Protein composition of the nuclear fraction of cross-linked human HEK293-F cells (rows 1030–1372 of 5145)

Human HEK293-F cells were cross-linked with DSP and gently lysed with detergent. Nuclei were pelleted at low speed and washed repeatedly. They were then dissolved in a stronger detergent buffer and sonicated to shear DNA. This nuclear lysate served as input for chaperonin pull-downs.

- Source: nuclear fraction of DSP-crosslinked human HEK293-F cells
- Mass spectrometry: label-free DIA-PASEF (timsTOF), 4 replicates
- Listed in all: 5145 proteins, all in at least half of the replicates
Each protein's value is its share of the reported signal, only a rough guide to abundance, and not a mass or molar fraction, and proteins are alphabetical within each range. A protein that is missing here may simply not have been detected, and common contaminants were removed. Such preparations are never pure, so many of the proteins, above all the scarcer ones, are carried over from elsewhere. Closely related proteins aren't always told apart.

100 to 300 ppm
Gamma-adducin (ADD3) [Q9UEY8]; Apoptosis-inducing factor 1, mitochondrial (AIFM1) [O95831]; Fructose-bisphosphate aldolase A (ALDOA) [P04075]; Acidic leucine-rich nuclear phosphoprotein 32 family member A (ANP32A) [P39687]; MICOS complex subunit MIC26 (APOO) [Q9BUR5]; Actin-related protein 2/3 complex subunit 1A (ARPC1A) [Q92747]; Actin-related protein 2/3 complex subunit 5 (ARPC5) [O15511]; Large proline-rich protein BAG6 (BAG6) [P46379]; Bromodomain adjacent to zinc finger domain protein 1A (BAZ1A) [Q9NRL2]; UPF0488 protein C8orf33 (C8orf33) [Q9H7E9]; Caspase activity and apoptosis inhibitor 1 (CAAP1) [Q9H8G2].
Calnexin (CANX) [P27824]; E3 ubiquitin-protein ligase Hakai (CBLL1) [Q75N03]; Hsp90 co-chaperone Cdc37 (CDC37) [Q16543]; Cell division control protein 42 homolog (CDC42) [P60953]; Cyclin-dependent kinase 12 (CDK12) [Q9NYV4]; Cyclin-dependent kinase 4 (CDK4) [P11802]; Polyribonucleotide 5'-hydroxyl-kinase Clp1 (CLP1) [Q92989]; Polycomb complex protein BMI-1 (COMMD3-BMI1) [R4GMX3]; Coatomer subunit gamma-2 (COPG2) [Q9UBF2]; Cleavage and polyadenylation specificity factor subunit 4 (CPSF4) [O95639]; Probable serine carboxypeptidase CPVL (CPVL) [Q9H3G5].
Casein kinase I isoform alpha (CSNK1A1) [A0A5F9W493]; Src substrate cortactin (CTTN) [Q14247]; Cytoplasmic FMR1-interacting protein (CYFIP2) [E7EVJ5]; Probable ATP-dependent RNA helicase DDX10 (DDX10) [Q13206]; Probable ATP-dependent RNA helicase DDX52 (DDX52) [Q9Y2R4]; ATP-dependent RNA helicase DDX54 (DDX54) [Q8TDD1]; Probable ATP-dependent RNA helicase DDX56 (DDX56) [Q9NY93]; ATP-dependent RNA helicase DHX8 (DHX8) [Q14562]; Dimethyladenosine transferase (DIMT1) [Q9UNQ2]; DNA methyltransferase 1-associated protein 1 (DMAP1) [Q9NPF5]; DnaJ homolog subfamily A member 1 (DNAJA1) [P31689].
DnaJ homolog subfamily B member 1 (DNAJB1) [P25685]; Zinc finger protein ubi-d4 (DPF2) [Q92785]; Eukaryotic translation initiation factor 2 subunit 3 (EIF2S3) [P41091]; Eukaryotic translation initiation factor 3 subunit F (EIF3F) [O00303]; Eukaryotic translation initiation factor 3 subunit I (EIF3I) [Q13347]; Eukaryotic translation initiation factor 4H (EIF4H) [Q15056]; Exosome complex component CSL4 (EXOSC1) [Q9Y3B2]; Protein FAM98B (FAM98B) [Q52LJ0]; Peptidyl-prolyl cis-trans isomerase FKBP8 (FKBP8) [Q14318]; Guanine nucleotide-binding protein G(s) subunit alpha isoforms XLas (GNAS) [Q5JWF2]; Glutamate-rich WD repeat-containing protein 1 (GRWD1) [Q9BQ67].
General transcription factor IIH subunit 1 (GTF2H1) [P32780]; Heterogeneous nuclear ribonucleoprotein L-like (HNRNPLL) [Q8WVV9]; Histone PARylation factor 1 (HPF1) [Q9NWY4]; Heat shock protein beta-1 (HSPB1) [P04792]; Alpha-internexin (INA) [Q16352]; Inner centromere protein (INCENP) [Q9NQS7]; Integrator complex subunit 11 (INTS11) [Q5TA45]; Integrator complex subunit 2 (INTS2) [Q9H0H0]; Importin-5 (IPO5) [O00410]; Protein KRI1 homolog (KRI1) [Q8N9T8]; LIM domain-binding protein 1 (LDB1) [Q86U70].
S-adenosylmethionine synthase isoform type-2 (MAT2A) [P31153]; Large ribosomal subunit protein mL62 (MRPL58) [Q14197]; Small ribosomal subunit protein mS34 (MRPS34) [P82930]; Nuclear autoantigenic sperm protein (NASP) [P49321]; NADH dehydrogenase [ubiquinone] 1 alpha subcomplex subunit 12 (NDUFA12) [Q9UI09]; NADH dehydrogenase [ubiquinone] 1 alpha subcomplex subunit 2 (NDUFA2) [O43678]; NADH dehydrogenase [ubiquinone] iron-sulfur protein 2, mitochondrial (NDUFS2) [A0A7I2YQG7]; NADH dehydrogenase [ubiquinone] iron-sulfur protein 7, mitochondrial (NDUFS7) [O75251]; Negative elongation factor A (NELFA) [Q9H3P2]; Notchless protein homolog 1 (NLE1) [Q9NVX2]; Nucleolar complex protein 3 homolog (NOC3L) [Q8WTT2].
U3 small nucleolar RNA-associated protein NOL7 (NOL7) [Q9UMY1]; Nuclear pore complex protein Nup214 (NUP214) [P35658]; Nucleoporin NUP42 (NUP42) [O15504]; Protein disulfide-isomerase (P4HB) [P07237]; p21-activated protein kinase-interacting protein 1 (PAK1IP1) [Q9NWT1]; PAX3- and PAX7-binding protein 1 (PAXBP1) [Q9Y5B6]; Pre-B-cell leukemia transcription factor 2 (PBX2) [P40425]; Protein RRP5 homolog (PDCD11) [Q14690]; Programmed cell death protein 6 (PDCD6) [O75340]; Phosphatidylinositol 3-kinase regulatory subunit beta (PIK3R2) [O00459]; Protein PML (PML) [P29590].
Purine nucleoside phosphorylase (PNP) [P00491]; Protein phosphatase 1G (PPM1G) [O15355]; Protein regulator of cytokinesis 1 (PRC1) [O43663]; Pre-mRNA-splicing factor 38B (PRPF38B) [Q5VTL8]; 26S proteasome regulatory subunit 7 (PSMC2) [P35998]; 26S proteasome non-ATPase regulatory subunit 7 (PSMD7) [P51665]; 26S proteasome non-ATPase regulatory subunit 8 (PSMD8) [R4GMR5]; Glutamine and serine rich 1 (QSER1) [A0A3B3IRW6]; Ras-related protein Rab-7a (RAB7A) [P51149]; E3 ubiquitin-protein ligase RAD18 (RAD18) [Q9NS91]; Ras-related protein Rap-1A (RAP1A) [P62834].
RNA-binding protein 27 (RBM27) [Q9P2N5]; RNA-binding protein 28 (RBM28) [Q9NW13]; RNA-binding protein 5 (RBM5) [P52756]; REST corepressor 3 (RCOR3) [Q9P2K3]; ATP-dependent DNA helicase Q1 (RECQL) [P46063]; Large ribosomal subunit protein eL37 (RPL37) [P61927]; Regulation of nuclear pre-mRNA domain-containing protein 2 (RPRD2) [Q5VT52]; Ubiquitin-ribosomal protein eS31 fusion protein (RPS27A) [P62979]; RRP15-like protein (RRP15) [Q9Y3B9]; Ribosomal RNA processing protein 1 homolog B (RRP1B) [Q14684]; Probable ribosome biogenesis protein RLP24 (RSL24D1) [Q9UHA3].
Serine/Arginine-related protein 53 (RSRC1) [Q96IZ7]; Vesicle-trafficking protein SEC22b (SEC22B) [O75396]; Protein transport protein Sec61 subunit beta (SEC61B) [P60468]; Mitochondrial 2-oxoglutarate/malate carrier protein (SLC25A11) [Q02978]; ADP/ATP translocase 3 (SLC25A6) [P12236]; Mothers against decapentaplegic homolog 2 (SMAD2) [Q15796]; Sphingomyelin phosphodiesterase 4 (SMPD4) [A0A7P0TB24]; Single-stranded DNA-binding protein 2 (SSBP2) [P81877]; RNA polymerase II subunit A C-terminal domain phosphatase SSU72 (SSU72) [Q9NP77]; STING ER exit protein (STEEP1) [Q9H5V9]; Mitochondrial import inner membrane translocase subunit Tim23 (TIMM23) [O14925].
Mitochondrial import inner membrane translocase subunit TIM50 (TIMM50) [Q3ZCQ8]; Transmembrane protein 43 (TMEM43) [Q9BTV4]; Mitochondrial import receptor subunit TOM20 homolog (TOMM20) [Q15388]; Transformation/transcription domain associated protein (TRRAP) [H0Y4W2]; Testis-specific Y-encoded-like protein 1 (TSPYL1) [Q9H0U9]; U5 small nuclear ribonucleoprotein TSSC4 (TSSC4) [Q9Y5U2]; Tubulin beta-3 chain (TUBB3) [Q13509]; Non-receptor tyrosine-protein kinase TYK2 (TYK2) [P29597]; Ubiquitin carboxyl-terminal hydrolase 48 (USP48) [Q86UV5]; Protein virilizer homolog (VIRMA) [Q69YN4]; Vacuolar protein sorting-associated protein 35 (VPS35) [Q96QK1].
Vacuolar protein sorting-associated protein VTA1 homolog (VTA1) [Q9NP79]; WW domain-containing adapter protein with coiled-coil (WAC) [Q9BTA9]; Ribosome biogenesis protein WDR12 (WDR12) [Q9GZL7]; Protein Wiz (WIZ) [A0A669KAV7]; Exportin-5 (XPO5) [Q9HAV4]; 14-3-3 protein beta/alpha (YWHAB) [P31946]; 14-3-3 protein eta (YWHAH) [Q04917]; Transcriptional repressor protein YY1 (YY1) [P25490]; Zinc finger CCHC domain-containing protein 10 (ZCCHC10) [Q8TBK6]; Zinc finger MYM-type protein 3 (ZMYM3) [Q14202].

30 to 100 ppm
Alpha-centractin (ACTR1A) [P61163]; Neuroblast differentiation-associated protein AHNAK (AHNAK) [Q09666]; A-kinase anchor protein 8 (AKAP8) [O43823]; Annexin A7 (ANXA7) [P20073]; Set1/Ash2 histone methyltransferase complex subunit ASH2 (ASH2L) [Q9UBL3]; ATPase family AAA domain-containing protein 2B (ATAD2B) [Q9ULI0]; ATP synthase peripheral stalk subunit OSCP, mitochondrial (ATP5PO) [P48047]; B-cell receptor-associated protein 31 (BCAP31) [P51572]; Bromodomain PHD finger transcription factor (BPTF) [J3QQK4]; Bystin (BYSL) [Q13895].
UPF0461 protein C5orf24 (C5orf24) [Q7Z6I8]; Splicing factor Cactin (CACTIN) [Q8WUQ7]; Multifunctional protein CAD (CAD) [P27708]; Caldesmon 1 (CALD1) [E7EX44]; Adenylyl cyclase-associated protein 1 (CAP1) [Q01518]; Caprin-1 (CAPRIN1) [Q14444]; Coiled-coil domain-containing protein 12 (CCDC12) [Q8WUD4]; Cyclin-dependent kinase 7 (CDK7) [P50613]; Cyclin-dependent kinase 8 (CDK8) [P49336]; Coiled-coil-helix-coiled-coil-helix domain-containing protein 2 (CHCHD2) [Q9Y6H1].
Chromodomain helicase DNA binding protein 3 (CHD3) [A0A8V8TR54]; Chromatin accessibility complex protein 1 (CHRAC1) [Q9NRG0]; Creatine kinase U-type, mitochondrial (CKMT1A) [P12532]; Clathrin light chain B (CLTB) [P09497]; COP9 signalosome complex subunit 4 (COPS4) [Q9BT78]; Coronin-1B (CORO1B) [Q9BR76]; CREB-binding protein (CREBBP) [Q92793]; Casein kinase II subunit alpha' (CSNK2A2) [P19784]; Cleavage stimulation factor subunit 2 tau variant (CSTF2T) [Q9H0L4]; Cullin-1 (CUL1) [Q13616].
Pre-mRNA-splicing factor CWC22 homolog (CWC22) [Q9HCG8]; Drebrin-like protein (DBNL) [Q9UJU6]; Lariat debranching enzyme (DBR1) [Q9UK59]; DDB1- and CUL4-associated factor 13 (DCAF13) [Q9NV06]; Dynactin subunit 2 (DCTN2) [Q13561]; Probable ATP-dependent RNA helicase DDX49 (DDX49) [Q9Y6V7]; ATP-dependent RNA helicase DDX51 (DDX51) [Q8N8A6]; Probable ATP-dependent RNA helicase DDX6 (DDX6) [P26196]; DNA fragmentation factor subunit alpha (DFFA) [O00273]; Death-inducer obliterator 1 (DIDO1) [Q9BTC0].
Disks large homolog 3 (DLG3) [Q92796]; Dynamin-2 (DNM2) [P50570]; Elongation factor 1-beta (EEF1B2) [P24534]; Eukaryotic translation elongation factor 1 epsilon-1 (EEF1E1) [O43324]; Ephrin-A5 (EFNA5) [P52803]; [histone H3]-lysine(9) N-methyltransferase (EHMT2) [A0A0G2JIS2]; Eukaryotic translation initiation factor 2 subunit 1 (EIF2S1) [P05198]; Eukaryotic translation initiation factor 3 subunit B (EIF3B) [P55884]; Eukaryotic translation initiation factor 3 subunit E (EIF3E) [P60228]; Eukaryotic translation initiation factor 3 subunit L (EIF3L) [Q9Y262].
Elongin-A (ELOA) [Q14241]; Protein enabled homolog (ENAH) [Q8N8S7]; Eukaryotic peptide chain release factor subunit 1 (ETF1) [P62495]; Exosome complex component RRP40 (EXOSC3) [Q9NQT5]; Ezrin (EZR) [P15311]; Protein FAM50A (FAM50A) [Q14320]; Fanconi anemia group I protein (FANCI) [Q9NVI1]; Peptidyl-prolyl cis-trans isomerase FKBP4 (FKBP4) [Q02790]; Peptidyl-prolyl cis-trans isomerase FKBP5 (FKBP5) [Q13451]; Flotillin-2 (FLOT2) [Q14254].
Forkhead box protein C1 (FOXC1) [Q12948]; Tyrosine-protein kinase Fyn (FYN) [P06241]; GA-binding protein alpha chain (GABPA) [Q06546]; Polypeptide N-acetylgalactosaminyltransferase 2 (GALNT2) [Q10471]; N-acetylgalactosaminyltransferase 7 (GALNT7) [Q86SF2]; Growth hormone-inducible transmembrane protein (GHITM) [Q9H3K2]; Golgi integral membrane protein 4 (GOLIM4) [O00461]; Glycerol-3-phosphate dehydrogenase, mitochondrial (GPD2) [P43304]; HEAT repeat-containing protein 1 (HEATR1) [Q9H583]; HEAT repeat-containing protein 5B (HEATR5B) [Q9P2D3].
Lymphoid-specific helicase (HELLS) [Q9NRZ9]; Hepatocyte growth factor-regulated tyrosine kinase substrate (HGS) [O14964]; Hydroxymethylglutaryl-CoA synthase, cytoplasmic (HMGCS1) [Q01581]; 17S U2 SnRNP complex component HTATSF1 (HTATSF1) [O43719]; U3 small nucleolar ribonucleoprotein protein IMP4 (IMP4) [Q96G21]; Integrator complex subunit 3 (INTS3) [Q68E01]; Importin-7 (IPO7) [O95373]; Probable E3 ubiquitin-protein ligase IRF2BPL (IRF2BPL) [Q9H1B7]; Lysine--tRNA ligase (KARS1) [Q15046]; BTB/POZ domain-containing protein KCTD15 (KCTD15) [Q96SI1].
Lysine-specific demethylase 2B (KDM2B) [Q8NHM5]; plus-end-directed kinesin ATPase (KIF1A) [A0A3B3IT28]; Chromosome-associated kinesin KIF4A (KIF4A) [O95239]; Histone-lysine N-methyltransferase 2A (KMT2A) [Q03164]; Importin subunit alpha-4 (KPNA3) [O00505]; Kinectin (KTN1) [Q86UP2]; Glutathione S-transferase LANCL1 (LANCL1) [O43813]; Leucine--tRNA ligase, cytoplasmic (LARS1) [Q9P2J5]; Plastin-2 (LCP1) [P13796]; Inner nuclear membrane protein Man1 (LEMD3) [Q9Y2U8].
Protein LLP homolog (LLPH) [Q9BRT6]; Vesicular integral-membrane protein VIP36 (LMAN2) [Q12907]; Microtubule actin crosslinking factor 1 (MACF1) [H3BQK9]; Methionine adenosyltransferase 2 subunit beta (MAT2B) [Q9NZL9]; Mini-chromosome maintenance complex-binding protein (MCMBP) [Q9BTE3]; Malate dehydrogenase, cytoplasmic (MDH1) [P40925]; Mediator of RNA polymerase II transcription subunit 27 (MED27) [Q6P2C8]; Menin (MEN1) [O00255]; 7SK snRNA methylphosphate capping enzyme (MEPCE) [Q7L2J0]; Myeloid leukemia factor 2 (MLF2) [Q15773].
Protein ENL (MLLT1) [Q03111]; Protein MON2 homolog (MON2) [Q7Z3U7]; U3 small nucleolar ribonucleoprotein protein MPP10 (MPHOSPH10) [O00566]; Large ribosomal subunit protein bL17m (MRPL17) [Q9NRX2]; Large ribosomal subunit protein mL37 (MRPL37) [Q9BZE1]; Large ribosomal subunit protein mL40 (MRPL40) [Q9NQ50]; Small ribosomal subunit protein mS23 (MRPS23) [Q9Y3D9]; mRNA turnover protein 4 homolog (MRTO4) [Q9UKD2]; Metaxin-2 (MTX2) [O75431]; Myeloid-associated differentiation marker (MYADM) [Q96S97].
Nucleus accumbens-associated protein 1 (NACC1) [Q96RE7]; Condensin-2 complex subunit G2 (NCAPG2) [Q86XI2]; Condensin-2 complex subunit H2 (NCAPH2) [Q6IBW4]; Nucleoporin NDC1 (NDC1) [Q9BTX1]; NADH dehydrogenase [ubiquinone] iron-sulfur protein 5 (NDUFS5) [O43920]; Negative elongation factor E (NELFE) [P18615]; 60S ribosome subunit biogenesis protein NIP7 homolog (NIP7) [Q9Y221]; NLR family member X1 (NLRX1) [Q86UT6]; Nucleolar protein 6 (NOL6) [Q9H6R4]; Nucleolar protein 14 (NOP14) [P78316].
Nuclear receptor subfamily 2 group F member 6 (NR2F6) [P10588]; Nurim (NRM) [Q8IXM6]; Histone-lysine N-methyltransferase NSD3 (NSD3) [Q9BZ95]; Endonuclease III-like protein 1 (NTHL1) [P78549]; Tudor-interacting repair regulator protein (NUDT16L1) [Q9BRJ7]; Nuclear pore complex protein Nup85 (NUP85) [Q9BW27]; Nuclear valosin-containing protein-like (NVL) [O15381]; Origin recognition complex subunit 2 (ORC2) [Q13416]; Origin recognition complex subunit 3 (ORC3) [Q9UBD5]; Prolyl 3-hydroxylase 1 (P3H1) [Q32P28].
Pre-mRNA cleavage complex 2 protein Pcf11 (PCF11) [O94913]; Protein-L-isoaspartate(D-aspartate) O-methyltransferase (PCMT1) [P22061]; choline-phosphate cytidylyltransferase (PCYT1A) [C9JEJ2]; Prefoldin subunit 2 (PFDN2) [Q9UHV9]; 6-phosphogluconate dehydrogenase, decarboxylating (PGD) [P52209]; Phosphoglycerate kinase 1 (PGK1) [P00558]; Polyhomeotic-like protein 2 (PHC2) [Q8IXK0]; D-3-phosphoglycerate dehydrogenase (PHGDH) [O43175]; Phosphatidylinositol-binding clathrin assembly protein (PICALM) [Q13492]; RNA-binding protein PNO1 (PNO1) [Q9NRX1].
DNA-directed RNA polymerase I subunit RPA1 (POLR1A) [O95602]; DNA-directed RNA polymerase II subunit RPB7 (POLR2G) [P62487]; Ribonucleases P/MRP protein subunit POP1 (POP1) [Q99575]; Protein phosphatase 1 regulatory subunit 12A (PPP1R12A) [O14974]; Serine/threonine-protein phosphatase 4 catalytic subunit (PPP4C) [P60510]; Serine/threonine-protein phosphatase 4 regulatory subunit 2 (PPP4R2) [Q9NY27]; 26S proteasome non-ATPase regulatory subunit 12 (PSMD12) [O00232]; Prothymosin alpha (PTMA) [P06454]; Periodic tryptophan protein 1 homolog (PWP1) [Q13610]; UV excision repair protein RAD23 homolog B (RAD23B) [P54727].
Retinoic acid-induced protein 1 (RAI1) [Q7Z5J4]; E3 ubiquitin-protein ligase RBBP6 (RBBP6) [Q7Z6E9]; RNA-binding protein 33 (RBM33) [Q96EV2]; RNA binding motif protein, X-linked-like-1 (RBMXL1) [Q96E39]; RNA 3'-terminal phosphate cyclase-like protein (RCL1) [Q9Y2P8]; mRNA-capping enzyme (RNGTT) [O60942]; mRNA cap guanine-N(7) methyltransferase (RNMT) [O43148]; Ribosome production factor 2 homolog (RPF2) [Q9H7B2]; U3 small nucleolar RNA-interacting protein 2 (RRP9) [O43818]; RNA polymerase-associated protein RTF1 homolog (RTF1) [Q92541].
SAP30-binding protein (SAP30BP) [Q9UHR5]; Spliceosome associated factor 3, U4/U6 recycling protein (SART3) [A0A499FI31]; DNA-binding protein SATB2 (SATB2) [Q9UPW6]; Protein SCO1 homolog, mitochondrial (SCO1) [O75880]; Protein transport protein Sec24A (SEC24A) [O95486]; Protein transport protein Sec24C (SEC24C) [P53992]; Selenide, water dikinase 1 (SEPHS1) [P49903]; Histone-lysine N-methyltransferase SETD1A (SETD1A) [O15047]; Sideroflexin-1 (SFXN1) [Q9H9B4]; Solute carrier family 25 member 3 (SLC25A3) [Q00325].
Kanadaptin (SLC4A1AP) [Q9BWU0]; SRA stem-loop-interacting RNA-binding protein, mitochondrial (SLIRP) [Q9GZT3]; Slit homolog 2 protein (SLIT2) [O94813]; Smad nuclear-interacting protein 1 (SNIP1) [Q8TAD8]; Translocon-associated protein subunit gamma (SSR3) [Q9UNL2]; Polycomb protein SUZ12 (SUZ12) [Q15022]; Transcription initiation factor TFIID subunit 6 (TAF6) [P49848]; Transcription activation suppressor family member 2 (TASOR2) [A0A8Q3SI68]; Tubulin-folding cofactor B (TBCB) [Q99426]; Transcription elongation factor A protein 1 (TCEA1) [P23193].
THO complex subunit 3 (THOC3) [Q96J01]; Calcium load-activated calcium channel (TMCO1) [Q9UM00]; Transmembrane emp24 domain-containing protein 9 (TMED9) [Q9BVK6]; Target of EGR1 protein 1 (TOE1) [Q96GM8]; Mitochondrial import receptor subunit TOM70 (TOMM70) [O94826]; Torsin-1A-interacting protein 1 (TOR1AIP1) [Q5JTV8]; Tropomyosin 1 (TPM1) [H7BYY1]; Transcription intermediary factor 1-alpha (TRIM24) [O15164]; Ubiquitin-conjugating enzyme E2 N (UBE2N) [P61088]; Ubinuclein-1 (UBN1) [Q9NPG3].
E3 ubiquitin-protein ligase UBR5 (UBR5) [O95071]; UBX domain-containing protein 1 (UBXN1) [Q04323]; Regulator of nonsense transcripts 1 (UPF1) [Q92900]; Cytochrome b-c1 complex subunit 9 (UQCR10) [Q9UDW1]; Cytochrome b-c1 complex subunit Rieske, mitochondrial (UQCRFS1) [P47985]; U3 small nucleolar RNA-associated protein 14 homolog A (UTP14A) [Q9BVJ6]; U3 small nucleolar RNA-associated protein 15 homolog (UTP15) [Q8TED0]; U3 small nucleolar RNA-associated protein 6 homolog (UTP6) [Q9NYH9]; Vacuolar protein sorting-associated protein 26A (VPS26A) [O75436]; Vacuolar protein sorting-associated protein 4B (VPS4B) [O75351].
Wings apart-like protein homolog (WAPL) [Q7Z5K2]; WD repeat-containing protein 1 (WDR1) [O75083]; Exportin-6 (XPO6) [Q96QU8]; Zinc finger CCCH domain-containing protein 13 (ZC3H13) [Q5T200]; Zinc finger CCCH-type containing 18 (ZC3H18) [E7ERS3]; Zinc finger CCCH domain-containing protein 4 (ZC3H4) [Q9UPT8]; Zinc finger CCHC domain-containing protein 8 (ZCCHC8) [Q6NZY4]; Zinc finger protein 24 (ZNF24) [P17028]; Zinc finger protein 318 (ZNF318) [Q5VUA4]; Zinc finger protein 592 (ZNF592) [Q92610].
Zinc finger protein 593 (ZNF593) [O00488]; Zinc finger protein 768 (ZNF768) [Q9H5H4].